Title: Q8CDN1 (Uncharacterized protein C3orf20 homolog) in Mus musculus

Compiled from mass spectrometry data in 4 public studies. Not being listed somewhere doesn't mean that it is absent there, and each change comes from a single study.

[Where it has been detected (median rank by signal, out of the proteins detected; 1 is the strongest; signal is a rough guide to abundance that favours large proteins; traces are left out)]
  heart  #3600 of 6000 (1 study)
  spinal cord neural stem cells  #3600 of 5400 (1 study)

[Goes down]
  DSS colitis day 10 vs healthy — decellularized extracellular matrix of colon from mice — 3.5x (n=5)

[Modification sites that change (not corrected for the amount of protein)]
  S899 phosphorylation (Q8CDN1): 72 h of epiblast-like cell induction vs untreated — mouse embryonic stem cells (E14TG2a) differentiated towards epiblast-like cells — 2.7x lower (n=4)